Title: Saccharomyces cerevisiae SAP185 SIT4-associating protein SAP185

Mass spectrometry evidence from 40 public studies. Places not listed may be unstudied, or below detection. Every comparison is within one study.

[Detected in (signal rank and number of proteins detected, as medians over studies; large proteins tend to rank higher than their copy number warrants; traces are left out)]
  cultured cells; #1900 of 3700 (32 studies, middle half 1500 to 2200)

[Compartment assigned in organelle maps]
  cytosol; yeast cells

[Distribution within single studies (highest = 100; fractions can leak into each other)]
  fractions of cultured cells: cytosol 100, 1,000 g pellet 12, 3,000 g pellet 11, 12,000 g pellet 10, down to 24,000 g pellet 5

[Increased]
  Saccharomyces cerevisiae cells; 2 h recovery vs YPE growth, wild type: 2.1x (n=3)

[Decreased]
  wild-type Saccharomyces cerevisiae cells grown in SCD medium; tunicamycin (4 h) vs untreated: 4.7x (n=4)
  wild-type Saccharomyces cerevisiae cells grown in SCD medium; tunicamycin (4 h) vs untreated, in rpn4 deletion cells: 1.8x (n=4)
  whole-cell homogenate of Saccharomyces cerevisiae (strain SSY122) cells grown in SCD medium; 2 ug/ml tunicamycin (3 h) vs untreated: 3.3x (n=3)
  Saccharomyces cerevisiae cells; ethanol vs glucose as carbon source, wild type: 1.9x (n=4)

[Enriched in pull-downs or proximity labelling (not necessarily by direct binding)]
  anti-GFP pull-downs from Saccharomyces cerevisiae cells expressing GFP or GFP-Sgt1; GFP-Sgt1 pull-down vs GFP alone, at 30 °C: 2.2x (n=4)
  anti-GFP pull-downs from rapamycin-treated Saccharomyces cerevisiae cells; eGFP-Atg8 pull-down vs untagged control: 3.1x (n=4)
  pull-downs from Saccharomyces cerevisiae cell lysates; microcystin-LR beads (rapamycin-treated cells) vs empty beads: 2400x (n=3)
  pull-downs from Saccharomyces cerevisiae cell lysates; microcystin-LR beads (exponentially growing cells) vs empty beads: 2700x (n=3)
  pull-downs with peptide-coupled SulfoLink beads from cytosolic fractions of Saccharomyces cerevisiae grown on glycerol medium; Tom6 wild-type trap-peptide pull-down vs cysteine-blocked control beads: 3.9x (n=3)

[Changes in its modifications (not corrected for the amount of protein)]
  S135 phosphorylation (P40856): Saccharomyces cerevisiae BY4741 cells; starvation vs exponential growth: 5.6x lower (n=2)
  S554 phosphorylation (P40856): Saccharomyces cerevisiae wild-type cells grown in synthetic dextrose complete medium; nitrogen starvation vs exponential growth, wild type: 1.9x lower (n=6)
  S566 phosphorylation (P40856): Saccharomyces cerevisiae cells grown in synthetic dextrose complete medium; rapamycin for 1 h vs untreated, in npr1 deletion cells: 1.7x higher (n=3)
  S883 phosphorylation (P40856): Saccharomyces cerevisiae cells grown in synthetic dextrose complete medium; rapamycin for 1 h vs untreated, in npr1 deletion cells: 3x higher (n=3)
  S906 phosphorylation (P40856): Saccharomyces cerevisiae cells grown in synthetic dextrose complete medium; rapamycin for 1 h vs untreated, in npr1 deletion cells: 1.5x higher (n=3)